## Arabidopsis thaliana U2B'' (U2 small nuclear ribonucleoprotein B'')

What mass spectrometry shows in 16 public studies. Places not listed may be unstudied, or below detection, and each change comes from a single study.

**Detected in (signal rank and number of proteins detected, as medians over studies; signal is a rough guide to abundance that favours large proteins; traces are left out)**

- whole plant: #2000 of 8500 (2 studies, 1300 to 2700)
- seedling: #1800 of 5400 (8 studies, middle half 1700 to 2200)
- root: #3100 of 6200 (2 studies, 1900 to 4400)
- mature pollen: #2400 of 3700 (1 study)
- seed: #3800 of 7800 (1 study)

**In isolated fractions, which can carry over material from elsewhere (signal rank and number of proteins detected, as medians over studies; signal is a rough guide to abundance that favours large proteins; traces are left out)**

- cell suspension culture, soluble fraction: #1800 of 6000 (1 study)

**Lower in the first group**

- Cvi-0 vs Col-0, imbibed seeds, polysomal fraction, in seeds of Arabidopsis thaliana accession Cvi-0 vs seeds of Arabidopsis thaliana accession Col-0: 2.6-fold (n=3)
- 72 h white light vs 0 h (etiolated), in whole seedlings of Arabidopsis thaliana Col-0 grown 3 days in the dark: 1.6-fold (n=3)
- 150 mM NaCl for 2 days vs untreated, in Col-0, in seedlings of Arabidopsis thaliana Col-0: 1.7-fold (n=3)
- nitrogen starvation vs control with nitrogen, in Arabidopsis thaliana Col-0 plants: 1.5-fold (n=4)
- carbon starvation vs control with carbon, in atg5 knockout, in Arabidopsis thaliana plants: 2.3-fold (n=4)
- nitrogen starvation vs control with nitrogen, in atg5 knockout, in Arabidopsis thaliana plants: 1.8-fold (n=4)
- nitrogen starvation vs control with nitrogen, in atg7 knockout, in Arabidopsis thaliana plants: 1.7-fold (n=4)
- nitrogen starvation vs control with nitrogen, in atg8 nine-gene mutant, in Arabidopsis thaliana plants: 1.6-fold (n=4)